Title: bkdB (Dihydrolipoamide acetyltransferase component of pyruvate dehydrogenase complex) in Burkholderia cenocepacia [B4EEF1]

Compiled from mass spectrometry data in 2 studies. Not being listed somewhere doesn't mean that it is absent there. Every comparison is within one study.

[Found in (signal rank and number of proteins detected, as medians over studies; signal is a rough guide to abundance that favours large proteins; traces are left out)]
cultured cells; #400 of 2200 (2 studies, 81 to 720)

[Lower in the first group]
Burkholderia cenocepacia K56-2 whole cells grown in LB | OGC deletion vs wild type | 1.9-fold (n=5)
Burkholderia cenocepacia K56-2 whole cells grown in LB | pglL and OGC double deletion vs wild type | 1.6-fold (n=5)